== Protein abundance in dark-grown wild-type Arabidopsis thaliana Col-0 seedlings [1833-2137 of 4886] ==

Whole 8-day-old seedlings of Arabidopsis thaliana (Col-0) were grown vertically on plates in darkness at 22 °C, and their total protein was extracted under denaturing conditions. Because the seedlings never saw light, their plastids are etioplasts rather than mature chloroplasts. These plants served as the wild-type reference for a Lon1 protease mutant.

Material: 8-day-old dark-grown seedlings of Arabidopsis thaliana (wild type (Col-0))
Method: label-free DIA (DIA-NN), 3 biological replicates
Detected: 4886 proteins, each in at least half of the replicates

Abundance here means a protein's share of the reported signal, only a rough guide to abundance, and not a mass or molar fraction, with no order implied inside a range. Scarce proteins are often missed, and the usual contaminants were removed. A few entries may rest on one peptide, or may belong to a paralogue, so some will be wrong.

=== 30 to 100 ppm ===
{"Gene name": "ABCC4/ABCC5/ABCC8/…", "Protein": "ABC transporter C family member 4"}
{"Gene name": "ABCG37/ABCG36/ABCG33", "Protein": "ABC transporter G family member 37"}
{"Gene name": "ABCI20", "Protein": "ABC transporter I family member 20"}
{"Gene name": "ACA2/ACA1", "Protein": "Calcium-transporting ATPase 2, plasma membrane-type"}
{"Gene name": "ACD11", "Protein": "Accelerated cell death 11"}
{"Gene name": "AGD12", "Protein": "ADP-ribosylation factor GTPase-activating protein AGD12"}
{"Gene name": "AGD14", "Protein": "Probable ADP-ribosylation factor GTPase-activating protein AGD14"}
{"Gene name": "AGD5", "Protein": "ADP-ribosylation factor GTPase-activating protein AGD5"}
{"Gene name": "AHASS2", "Protein": "Acetolactate synthase small subunit 2, chloroplastic"}
{"Gene name": "AL1/AL2", "Protein": "PHD finger protein ALFIN-LIKE 1"}
{"Gene name": "AL4", "Protein": "PHD finger protein ALFIN-LIKE 4"}
{"Gene name": "ARALYDRAFT_915236", "Protein": "CASP-like protein 1D1"}
{"Gene name": "ARF3/ARF7/ARF6", "Protein": "Auxin response factor 3"}
{"Gene name": "ARP4", "Protein": "Actin-related protein 4"}
{"Gene name": "ARP7", "Protein": "Actin-related protein 7"}
{"Gene name": "ARP9", "Protein": "Actin-related protein 9"}
{"Gene name": "At1g04680", "Protein": "Probable pectate lyase 1"}
{"Gene name": "At1g04970", "Protein": "Putative BPI/LBP family protein At1g04970"}
{"Gene name": "At1g05350", "Protein": "Ubiquitin-like modifier-activating enzyme 5"}
{"Gene name": "At1g06840/LRK10L-1.4/LRK10L-1.1/…", "Protein": "Probable LRR receptor-like serine/threonine-protein kinase At1g06840"}
{"Gene name": "At1g07650/At1g53430/At1g53440/…", "Protein": "Probable LRR receptor-like serine/threonine-protein kinase At1g07650"}
{"Gene name": "At1g22440", "Protein": "Alcohol dehydrogenase-like 2"}
{"Gene name": "At1g27190", "Protein": "Probable inactive receptor kinase At1g27190"}
{"Gene name": "At1g30700", "Protein": "Berberine bridge enzyme-like 8"}
{"Gene name": "At1g31730", "Protein": "AP-4 complex subunit epsilon"}
{"Gene name": "At1g53420/At1g53430/At1g53440/…", "Protein": "Probable LRR receptor-like serine/threonine-protein kinase At1g53420"}
{"Gene name": "At1g55090", "Protein": "Glutamine-dependent NAD(+) synthetase"}
{"Gene name": "At1g60770", "Protein": "Large ribosomal subunit protein mL101 (rPPR4)"}
{"Gene name": "At1g61730", "Protein": "Probable transcription factor At1g61730"}
{"Gene name": "At1g64760", "Protein": "Glucan endo-1,3-beta-glucosidase 8"}
{"Gene name": "At1g67320", "Protein": "Probable DNA primase large subunit"}
{"Gene name": "At1g68590", "Protein": "Small ribosomal subunit protein cS23z"}
{"Gene name": "At1g77710", "Protein": "Ubiquitin-fold modifier 1"}
{"Gene name": "At1g79260", "Protein": "Peroxynitrite isomerase Rv2717c"}
{"Gene name": "At2g01600/At5g35200", "Protein": "Putative clathrin assembly protein At2g01600"}
{"Gene name": "At2g18990", "Protein": "Thioredoxin domain-containing protein 9 homolog"}
{"Gene name": "At2g25430/At4g32285", "Protein": "Putative clathrin assembly protein At2g25430"}
{"Gene name": "At2g30660/CHY1", "Protein": "Probable 3-hydroxyisobutyryl-CoA hydrolase 3"}
{"Gene name": "At2g33255", "Protein": "Haloacid dehalogenase-like hydrolase domain-containing protein At2g33255"}
{"Gene name": "At2g34460", "Protein": "Uncharacterized protein At2g34460, chloroplastic"}
{"Gene name": "At2g37990", "Protein": "Ribosome biogenesis regulatory protein homolog"}
{"Gene name": "At2g39530", "Protein": "CASP-like protein 4D1"}
{"Gene name": "At2g39750/At1g77260", "Protein": "Probable methyltransferase PMT11"}
{"Gene name": "At2g42690", "Protein": "Phospholipase A1-IIdelta"}
{"Gene name": "At2g45640", "Protein": "Histone deacetylase complex subunit SAP18"}
{"Gene name": "At2g47850", "Protein": "Zinc finger CCCH domain-containing protein 32"}
{"Gene name": "At3g04760", "Protein": "Pentatricopeptide repeat-containing protein At3g04760, chloroplastic"}
{"Gene name": "At3g05230", "Protein": "Signal peptidase complex subunit 3A"}
{"Gene name": "At3g15890", "Protein": "PTI1-like tyrosine-protein kinase At3g15890"}
{"Gene name": "At4g27700", "Protein": "Rhodanese-like domain-containing protein 14, chloroplastic"}
{"Gene name": "At5g02560", "Protein": "Probable histone H2A.4"}
{"Gene name": "At5g03345", "Protein": "Membrane magnesium transporter"}
{"Gene name": "At5g07830", "Protein": "Heparanase-like protein 1"}
{"Gene name": "At5g08100", "Protein": "Isoaspartyl peptidase/L-asparaginase 1"}
{"Gene name": "At5g10290/At5g65240", "Protein": "Probable LRR receptor-like serine/threonine-protein kinase At5g10290"}
{"Gene name": "At5g10740/WIN2", "Protein": "Probable protein phosphatase 2C 69"}
{"Gene name": "At5g16400", "Protein": "Thioredoxin F2, chloroplastic"}
{"Gene name": "At5g16730", "Protein": "WEB family protein At5g16730, chloroplastic"}
{"Gene name": "At5g19370", "Protein": "Rhodanese-like/PpiC domain-containing protein 12, chloroplastic"}
{"Gene name": "At5g19680", "Protein": "Protein phosphatase 1 regulatory inhibitor subunit PPP1R7 homolog"}
{"Gene name": "At5g42250", "Protein": "Alcohol dehydrogenase-like 7"}
{"Gene name": "At5g46580", "Protein": "Pentatricopeptide repeat-containing protein At5g46580, chloroplastic"}
{"Gene name": "At5g52780", "Protein": "Uncharacterized protein PAM68-like"}
{"Gene name": "At5g64816", "Protein": "Uncharacterized protein At5g64816"}
{"Gene name": "At5g67130", "Protein": "PI-PLC X domain-containing protein At5g67130"}
{"Gene name": "ATAB2", "Protein": "Protein TAB2 homolog, chloroplastic"}
{"Gene name": "ATG101", "Protein": "Autophagy-related protein 101"}
{"Gene name": "ATTI2", "Protein": "Defensin-like protein 193"}
{"Gene name": "ATTI4", "Protein": "Defensin-like protein 196"}
{"Gene name": "AXR1", "Protein": "NEDD8-activating enzyme E1 regulatory subunit AXR1"}
{"Gene name": "BAM1/BAM2", "Protein": "Leucine-rich repeat receptor-like serine/threonine-protein kinase BAM1"}
{"Gene name": "BIG3/BIG2", "Protein": "Brefeldin A-inhibited guanine nucleotide-exchange protein 3"}
{"Gene name": "BIR2", "Protein": "Inactive LRR receptor-like serine/threonine-protein kinase BIR2"}
{"Gene name": "BOLA2", "Protein": "Protein BOLA2"}
{"Gene name": "BPG2", "Protein": "GTP-binding protein BRASSINAZOLE INSENSITIVE PALE GREEN 2, chloroplastic"}
{"Gene name": "BSL1/BSL3/BSL2", "Protein": "Serine/threonine-protein phosphatase BSL1"}
{"Gene name": "CAMTA5", "Protein": "Calmodulin-binding transcription activator 5"}
{"Gene name": "CBSCBS2", "Protein": "SNF1-related protein kinase regulatory subunit gamma-1-like"}
{"Gene name": "CHI3", "Protein": "Probable chalcone--flavanone isomerase 3"}
{"Gene name": "CIA1", "Protein": "Protein CIA1"}
{"Gene name": "CLASP", "Protein": "CLIP-associated protein"}
{"Gene name": "COB", "Protein": "Protein COBRA"}
{"Gene name": "COV1/LCV1", "Protein": "Protein CONTINUOUS VASCULAR RING 1"}
{"Gene name": "COX1", "Protein": "Cytochrome c oxidase subunit 1"}
{"Gene name": "CP12-2", "Protein": "Calvin cycle protein CP12-2, chloroplastic"}
{"Gene name": "CPK4/CPK11/CPK12", "Protein": "Calcium-dependent protein kinase 4"}
{"Gene name": "CPK7/CPK8/CPK32/…", "Protein": "Calcium-dependent protein kinase 7"}
{"Gene name": "CPRD49", "Protein": "GDSL esterase/lipase CPRD49"}
{"Gene name": "CRR6", "Protein": "Protein CHLORORESPIRATORY REDUCTION 6, chloroplastic"}
{"Gene name": "CRWN1", "Protein": "Protein CROWDED NUCLEI 1"}
{"Gene name": "CUL4", "Protein": "Cullin-4"}
{"Gene name": "CYP18-1", "Protein": "Peptidyl-prolyl cis-trans isomerase CYP18-1"}
{"Gene name": "CYP97B3", "Protein": "Cytochrome P450 97B3, chloroplastic"}
{"Gene name": "CYP98A3", "Protein": "Cytochrome P450 98A3"}
{"Gene name": "DAD1", "Protein": "Dolichyl-diphosphooligosaccharide--protein glycosyltransferase subunit DAD1"}
{"Gene name": "DCI1", "Protein": "Delta(3,5)-Delta(2,4)-dienoyl-CoA isomerase, peroxisomal"}
{"Gene name": "DCL", "Protein": "Protein DCL homolog, chloroplastic"}
{"Gene name": "DHNAT1", "Protein": "1,4-dihydroxy-2-naphthoyl-CoA thioesterase 1"}
{"Gene name": "DJ1D", "Protein": "Protein DJ-1 homolog D"}
{"Gene name": "DJ1F/DJ1E", "Protein": "DJ-1 protein homolog F"}
{"Gene name": "DPE1", "Protein": "4-alpha-glucanotransferase DPE1, chloroplastic/amyloplastic"}
{"Gene name": "DPL1", "Protein": "Sphingosine-1-phosphate lyase"}
{"Gene name": "DRP1C/DRP1E", "Protein": "Phragmoplastin DRP1C"}
{"Gene name": "ECA2/ECA1/ECA4", "Protein": "Calcium-transporting ATPase 2, endoplasmic reticulum-type"}
{"Gene name": "ECR1", "Protein": "NEDD8-activating enzyme E1 catalytic subunit"}
{"Gene name": "EMB86", "Protein": "Alanine--tRNA ligase, chloroplastic/mitochondrial"}
{"Gene name": "ENT1", "Protein": "Equilibrative nucleotide transporter 1"}
{"Gene name": "ERF1-3/ERF1-1/ERF1-2", "Protein": "Eukaryotic peptide chain release factor subunit 1-3"}
{"Gene name": "ETFB", "Protein": "Electron transfer flavoprotein subunit beta, mitochondrial"}
{"Gene name": "EXA1", "Protein": "Protein ESSENTIAL FOR POTEXVIRUS ACCUMULATION 1"}
{"Gene name": "EXO70A1", "Protein": "Exocyst complex component EXO70A1"}
{"Gene name": "EXO84B", "Protein": "Exocyst complex component EXO84B"}
{"Gene name": "EXPA1", "Protein": "Expansin-A1"}
{"Gene name": "EXPA8/EXPA6", "Protein": "Expansin-A8"}
{"Gene name": "FAHD1", "Protein": "Oxaloacetate tautomerase FAHD1, mitochondrial"}
{"Gene name": "FATA/FATA2", "Protein": "Oleoyl-acyl carrier protein thioesterase 1, chloroplastic"}
{"Gene name": "FIM1/FIM5/FIM4", "Protein": "Fimbrin-1"}
{"Gene name": "FKBP18", "Protein": "Peptidyl-prolyl cis-trans isomerase FKBP18, chloroplastic"}
{"Gene name": "FKBP53", "Protein": "Peptidyl-prolyl cis-trans isomerase FKBP53"}
{"Gene name": "FLP1", "Protein": "Flowering-promoting factor 1-like protein 1"}
{"Gene name": "FTSH4/FTSH8/FTSHI3/…", "Protein": "ATP-dependent zinc metalloprotease FTSH 4, mitochondrial"}
{"Gene name": "FTSZ2-1/FTSZ2-2", "Protein": "Cell division protein FtsZ homolog 2-1, chloroplastic"}
{"Gene name": "GC5", "Protein": "Golgin candidate 5"}
{"Gene name": "GC6", "Protein": "Golgin candidate 6"}
{"Gene name": "GEM", "Protein": "GLABRA2 expression modulator"}
{"Gene name": "GET3B/GET3C", "Protein": "ATPase GET3B"}
{"Gene name": "GFL/CLO", "Protein": "109 kDa U5 small nuclear ribonucleoprotein component GFL"}
{"Gene name": "GGCT2;3/NAP1;3/NAP1;1/…", "Protein": "Gamma-glutamylcyclotransferase 2-3"}
{"Gene name": "GGPPS1", "Protein": "Heterodimeric geranylgeranyl pyrophosphate synthase large subunit 1, chloroplastic"}
{"Gene name": "GH3.3/GH3.5/GH3.17/…", "Protein": "Indole-3-acetic acid-amido synthetase GH3.3"}
{"Gene name": "GLCAK1", "Protein": "Glucuronokinase 1"}
{"Gene name": "GMII", "Protein": "Alpha-mannosidase 2"}
{"Gene name": "GNAT8", "Protein": "GCN5-related N-acetyltransferase 8"}
{"Gene name": "GPAT8/GPAT4", "Protein": "Probable glycerol-3-phosphate acyltransferase 8"}
{"Gene name": "GRP3", "Protein": "Glycine-rich protein 3"}
{"Gene name": "GRV2", "Protein": "DnaJ homolog subfamily C GRV2"}
{"Gene name": "GSNAP", "Protein": "Gamma-soluble NSF attachment protein"}
{"Gene name": "GSTT1", "Protein": "Glutathione S-transferase T1"}
{"Gene name": "GSTU8", "Protein": "Glutathione S-transferase U8"}
{"Gene name": "GWD1", "Protein": "Alpha-glucan water dikinase 1, chloroplastic"}
{"Gene name": "GWD3", "Protein": "Phosphoglucan, water dikinase, chloroplastic"}
{"Gene name": "HEMA1/HEMA2", "Protein": "Glutamyl-tRNA reductase 1, chloroplastic"}
{"Gene name": "HGO", "Protein": "Homogentisate 1,2-dioxygenase"}
{"Gene name": "HIPP26", "Protein": "Heavy metal-associated isoprenylated plant protein 26"}
{"Gene name": "HIR4", "Protein": "Hypersensitive-induced response protein 4"}
{"Gene name": "HISN3", "Protein": "1-(5-phosphoribosyl)-5-[(5-phosphoribosylamino)methylideneamino] imidazole-4-carboxamide isomerase HISN3, chloroplastic"}
{"Gene name": "HOS1", "Protein": "E3 ubiquitin-protein ligase HOS1"}
{"Gene name": "HPD", "Protein": "4-hydroxyphenylpyruvate dioxygenase"}
{"Gene name": "HSP17.7/HSP17.6", "Protein": "17.7 kDa class II heat shock protein"}
{"Gene name": "HSP70-8", "Protein": "Heat shock 70 kDa protein 8"}
{"Gene name": "HTH", "Protein": "Protein HOTHEAD"}
{"Gene name": "IGPS", "Protein": "Indole-3-glycerol phosphate synthase, chloroplastic"}
{"Gene name": "ILL4", "Protein": "IAA-amino acid hydrolase ILR1-like 4"}
{"Gene name": "IPUT1", "Protein": "Inositol phosphorylceramide glucuronosyltransferase 1"}
{"Gene name": "IQD31", "Protein": "Protein IQ-DOMAIN 31"}
{"Gene name": "ISPE", "Protein": "4-diphosphocytidyl-2-C-methyl-D-erythritol kinase, chloroplastic"}
{"Gene name": "LACS2", "Protein": "Long chain acyl-CoA synthetase 2"}
{"Gene name": "LAMP1", "Protein": "Probable glutamate carboxypeptidase LAMP1"}
{"Gene name": "LARP1A", "Protein": "La-related protein 1A"}
{"Gene name": "LIGB", "Protein": "Extradiol ring-cleavage dioxygenase"}
{"Gene name": "LIR1", "Protein": "Light-regulated protein 1, chloroplastic"}
{"Gene name": "LON1", "Protein": "Lon protease homolog 1, mitochondrial"}
{"Gene name": "LPA2", "Protein": "Protein LPA2"}
{"Gene name": "LTPG5", "Protein": "Non-specific lipid transfer protein GPI-anchored 5"}
{"Gene name": "LYM3/LYM1", "Protein": "LysM domain-containing GPI-anchored protein 3"}
{"Gene name": "MAEA", "Protein": "Protein MAEA homolog"}
{"Gene name": "MAMYB", "Protein": "Transcription factor MAMYB"}
{"Gene name": "MAP1A", "Protein": "Methionine aminopeptidase 1A"}
{"Gene name": "MDAR4", "Protein": "Monodehydroascorbate reductase 4, peroxisomal"}
{"Gene name": "MDC12.19", "Protein": "Protein GET4"}
{"Gene name": "MEBL", "Protein": "Membrane protein of ER body-like protein"}
{"Gene name": "MENB", "Protein": "1,4-dihydroxy-2-naphthoyl-CoA synthase, peroxisomal"}
{"Gene name": "MES2", "Protein": "Methylesterase 2"}
{"Gene name": "MFL1", "Protein": "Protein MITOFERRINLIKE 1, chloroplastic"}
{"Gene name": "MO1", "Protein": "Monooxygenase 1"}
{"Gene name": "MO2", "Protein": "Monooxygenase 2"}
{"Gene name": "MON1", "Protein": "Vacuolar fusion protein MON1 homolog"}
{"Gene name": "MPK3/MPK4/MPK6", "Protein": "Mitogen-activated protein kinase 3"}
{"Gene name": "MRL1", "Protein": "Pentatricopeptide repeat-containing protein MRL1, chloroplastic"}
{"Gene name": "MSI2/MSI3", "Protein": "WD-40 repeat-containing protein MSI2"}
{"Gene name": "NCA1", "Protein": "Protein NCA1"}
{"Gene name": "NDB3/NDB1/NDB2/…", "Protein": "External alternative NAD(P)H-ubiquinone oxidoreductase B3, mitochondrial"}
{"Gene name": "ndhJ", "Protein": "NAD(P)H-quinone oxidoreductase subunit J, chloroplastic"}
{"Gene name": "ndhL", "Protein": "NAD(P)H-quinone oxidoreductase subunit L, chloroplastic"}
{"Gene name": "NIA2/NIA1", "Protein": "Nitrate reductase [NADH] 2"}
{"Gene name": "NLP2", "Protein": "Deaminated glutathione amidase, chloroplastic/cytosolic"}
{"Gene name": "NOL", "Protein": "Chlorophyll(ide) b reductase NOL, chloroplastic"}
{"Gene name": "NRPB1", "Protein": "DNA-directed RNA polymerase II subunit RPB1"}
{"Gene name": "NRPB5A", "Protein": "DNA-directed RNA polymerases II and IV subunit 5A"}
{"Gene name": "NUDT7", "Protein": "Nudix hydrolase 7"}
{"Gene name": "NUP155", "Protein": "Nuclear pore complex protein NUP155"}
{"Gene name": "NUP205", "Protein": "Nuclear pore complex protein NUP205"}
{"Gene name": "OEP162", "Protein": "Outer envelope pore protein 16-2, chloroplastic"}
{"Gene name": "OEP64", "Protein": "Outer envelope protein 64, chloroplastic"}
{"Gene name": "OEP80", "Protein": "Outer envelope protein 80, chloroplastic"}
{"Gene name": "OSM34", "Protein": "Osmotin-like protein OSM34"}
{"Gene name": "OXA1L", "Protein": "Mitochondrial inner membrane protein OXA1-like"}
{"Gene name": "P4H11", "Protein": "Probable prolyl 4-hydroxylase 11"}
{"Gene name": "PA200", "Protein": "Proteasome activator subunit 4"}
{"Gene name": "PAHX", "Protein": "Phytanoyl-CoA dioxygenase"}
{"Gene name": "PARP3", "Protein": "Protein ADP-ribosyltransferase PARP3"}
{"Gene name": "PAS1", "Protein": "Peptidyl-prolyl cis-trans isomerase PASTICCINO1"}
{"Gene name": "PDCB1", "Protein": "PLASMODESMATA CALLOSE-BINDING PROTEIN 1"}
{"Gene name": "PDF1A", "Protein": "Peptide deformylase 1A, chloroplastic/mitochondrial"}
{"Gene name": "PECT1", "Protein": "Ethanolamine-phosphate cytidylyltransferase"}
{"Gene name": "PER17", "Protein": "Peroxidase 17"}
{"Gene name": "PEX22", "Protein": "Peroxisome biogenesis protein 22"}
{"Gene name": "PFD5", "Protein": "Prefoldin subunit 5"}
{"Gene name": "PGM/At5g64460", "Protein": "Phosphoglycerate mutase-like protein"}
{"Gene name": "PHYB/PHYC/PHYD/…", "Protein": "Phytochrome B"}
{"Gene name": "PIRL5/PIRL4", "Protein": "Plant intracellular Ras-group-related LRR protein 5"}
{"Gene name": "PME1", "Protein": "Pectinesterase 1"}
{"Gene name": "PMK", "Protein": "Phosphomevalonate kinase, peroxisomal"}
{"Gene name": "PNC2/PNC1", "Protein": "Peroxisomal adenine nucleotide carrier 2"}
{"Gene name": "PP2A5/PPX2/PPX1/…", "Protein": "Serine/threonine-protein phosphatase PP2A-5 catalytic subunit"}
{"Gene name": "PPR336", "Protein": "Small ribosomal subunit protein mS86 (rPPR1)"}
{"Gene name": "PPR4", "Protein": "Pentatricopeptide repeat-containing protein At5g04810, chloroplastic"}
{"Gene name": "PRA1B4", "Protein": "PRA1 family protein B4"}
{"Gene name": "PRIN2", "Protein": "Protein PLASTID REDOX INSENSITIVE 2, chloroplastic"}
{"Gene name": "PRMT14/PRMT13", "Protein": "Probable histone-arginine methyltransferase 1.4"}
{"Gene name": "PRORP3/PRORP1", "Protein": "Proteinaceous RNase P 3"}
{"Gene name": "PRS5/PRS1/PRS2", "Protein": "Ribose-phosphate pyrophosphokinase 5, chloroplastic"}
{"Gene name": "psbD", "Protein": "Photosystem II D2 protein"}
{"Gene name": "PSP", "Protein": "Phosphoserine phosphatase, chloroplastic"}
{"Gene name": "PSRP6", "Protein": "Large ribosomal subunit protein cL38"}
{"Gene name": "PTAC6", "Protein": "PLASTID TRANSCRIPTIONALLY ACTIVE protein 6, chloroplastic"}
{"Gene name": "PUB1", "Protein": "Probable ubiquitin conjugation factor E4"}
{"Gene name": "RAE1", "Protein": "Protein RAE1"}
{"Gene name": "RBG3", "Protein": "Glycine-rich RNA-binding protein 3, mitochondrial"}
{"Gene name": "RBL19", "Protein": "Rhomboid-like protein 19"}
{"Gene name": "RBL6", "Protein": "RHOMBOID-like protein 6, mitochondrial"}
{"Gene name": "RBP47B'", "Protein": "Polyadenylate-binding protein RBP47B'"}
{"Gene name": "RBSK", "Protein": "Ribokinase"}
{"Gene name": "RCE1/RCE2", "Protein": "NEDD8-conjugating enzyme Ubc12"}
{"Gene name": "RDL5", "Protein": "Probable disease resistance protein RDL5"}
{"Gene name": "REM1.4", "Protein": "Remorin 1.4"}
{"Gene name": "RER3", "Protein": "Protein RETICULATA-RELATED 3, chloroplastic"}
{"Gene name": "RH39", "Protein": "DEAD-box ATP-dependent RNA helicase 39"}
{"Gene name": "RHON1", "Protein": "Rho-N domain-containing protein 1, chloroplastic"}
{"Gene name": "RICE1", "Protein": "Protein RISC-INTERACTING CLEARING 3'-5' EXORIBONUCLEASE 1"}
{"Gene name": "RLPH2", "Protein": "Tyrosine-protein phosphatase RLPH2"}
{"Gene name": "RNP1", "Protein": "Heterogeneous nuclear ribonucleoprotein 1"}
{"Gene name": "RPL21M", "Protein": "Large ribosomal subunit protein bL21m"}
{"Gene name": "RPP2D", "Protein": "Large ribosomal subunit protein P2w"}
{"Gene name": "RRS1", "Protein": "Disease resistance protein RRS1"}
{"Gene name": "RTNLB8", "Protein": "Reticulon-like protein B8"}
{"Gene name": "SAC9", "Protein": "Probable phosphoinositide phosphatase SAC9"}
{"Gene name": "SBTI1.1", "Protein": "Subtilisin-like protease SBT1.1"}
{"Gene name": "SCAMP1", "Protein": "Secretory carrier-associated membrane protein 1"}
{"Gene name": "SCD1", "Protein": "DENN domain and WD repeat-containing protein SCD1"}
{"Gene name": "SCD2", "Protein": "Coiled-coil domain-containing protein SCD2"}
{"Gene name": "SCL5/PAT1", "Protein": "Scarecrow-like protein 5"}
{"Gene name": "SDC", "Protein": "Serine decarboxylase"}
{"Gene name": "SE", "Protein": "Serrate RNA effector molecule"}
{"Gene name": "SEC6", "Protein": "Exocyst complex component SEC6"}
{"Gene name": "SG1", "Protein": "protein SLOW GREEN 1, chloroplastic"}
{"Gene name": "SH3P1", "Protein": "SH3 domain-containing protein 1"}
{"Gene name": "SH3P2", "Protein": "SH3 domain-containing protein 2"}
{"Gene name": "SKL1", "Protein": "Probable inactive shikimate kinase like 1, chloroplastic"}
{"Gene name": "SKL2", "Protein": "Probable inactive shikimate kinase like 2, chloroplastic"}
{"Gene name": "SPK1", "Protein": "Guanine nucleotide exchange factor SPIKE 1"}
{"Gene name": "SPP", "Protein": "Signal peptide peptidase"}
{"Gene name": "SPPA", "Protein": "Serine protease SPPA, chloroplastic"}
{"Gene name": "SPT16", "Protein": "FACT complex subunit SPT16"}
{"Gene name": "SPT6", "Protein": "Transcription elongation factor SPT6 homolog"}
{"Gene name": "SSRP1", "Protein": "FACT complex subunit SSRP1"}
{"Gene name": "STP4", "Protein": "Sugar transport protein 4"}
{"Gene name": "STT3B", "Protein": "Dolichyl-diphosphooligosaccharide--protein glycosyltransferase subunit STT3B"}
{"Gene name": "SUMO1/SUMO2", "Protein": "Small ubiquitin-related modifier 1"}
{"Gene name": "SYD", "Protein": "Chromatin structure-remodeling complex protein SYD"}
{"Gene name": "SYP61", "Protein": "Syntaxin-61"}
{"Gene name": "TAF15B", "Protein": "Transcription initiation factor TFIID subunit 15b"}
{"Gene name": "TAT", "Protein": "Tyrosine aminotransferase"}
{"Gene name": "TATA", "Protein": "Sec-independent protein translocase protein TATA, chloroplastic"}
{"Gene name": "TGG3/TGG2", "Protein": "Putative myrosinase 3"}
{"Gene name": "THA2", "Protein": "Probable low-specificity L-threonine aldolase 2"}
{"Gene name": "TIC22", "Protein": "Protein TIC 22, chloroplastic"}
{"Gene name": "TIC40", "Protein": "Protein TIC 40, chloroplastic"}
{"Gene name": "TIC56", "Protein": "Protein TIC 56, chloroplastic"}
{"Gene name": "TIK", "Protein": "TIR domain-containing protein"}
{"Gene name": "TIM10", "Protein": "Mitochondrial import inner membrane translocase subunit TIM10"}
{"Gene name": "TIP41L", "Protein": "TIP41-like protein"}
{"Gene name": "TPLATE", "Protein": "Protein TPLATE"}
{"Gene name": "TTM3", "Protein": "Triphosphate tunnel metalloenzyme 3"}
{"Gene name": "U2AF35B/U2AF35A", "Protein": "Splicing factor U2af small subunit B"}
{"Gene name": "U2AF65A/U2AF65B", "Protein": "Splicing factor U2af large subunit A"}
{"Gene name": "U2B''/At1g06960", "Protein": "U2 small nuclear ribonucleoprotein B''"}
{"Gene name": "UCH2", "Protein": "Ubiquitin carboxyl-terminal hydrolase 2"}
{"Gene name": "UGT71C5", "Protein": "UDP-glycosyltransferase 71C5"}
{"Gene name": "UGT75D1/UGT75B1", "Protein": "UDP-glycosyltransferase 75D1"}
{"Gene name": "UGT76C2", "Protein": "UDP-glycosyltransferase 76C2"}
{"Gene name": "UGT76C5/UGT76C4", "Protein": "UDP-glycosyltransferase 76C5"}
{"Gene name": "UGT78D2/UGT78D1", "Protein": "Flavonol 3-O-glucosyltransferase"}
{"Gene name": "UGT89C1", "Protein": "Flavonol 7-O-rhamnosyltransferase"}
{"Gene name": "UKL4/UKL3/UKL1/…", "Protein": "Uridine kinase-like protein 4"}
{"Gene name": "VAC14", "Protein": "Protein VAC14 homolog"}
{"Gene name": "VAMP714/VAMP727/VAMP721", "Protein": "Vesicle-associated membrane protein 714"}
{"Gene name": "VIP1/VIP2", "Protein": "Inositol hexakisphosphate and diphosphoinositol-pentakisphosphate kinase VIP1"}
{"Gene name": "VIP3", "Protein": "WD repeat-containing protein VIP3"}
{"Gene name": "VLN1", "Protein": "Villin-1"}
{"Gene name": "VPS11", "Protein": "Vacuolar protein-sorting-associated protein 11 homolog"}
{"Gene name": "VPS18", "Protein": "Vacuolar sorting protein 18"}
{"Gene name": "VPS32.1/VPS32.2", "Protein": "Vacuolar protein sorting-associated protein 32 homolog 1"}
{"Gene name": "VPS35C/VPS35B/VPS35A", "Protein": "Vacuolar protein sorting-associated protein 35C"}
{"Gene name": "WPP2/WPP1", "Protein": "WPP domain-containing protein 2"}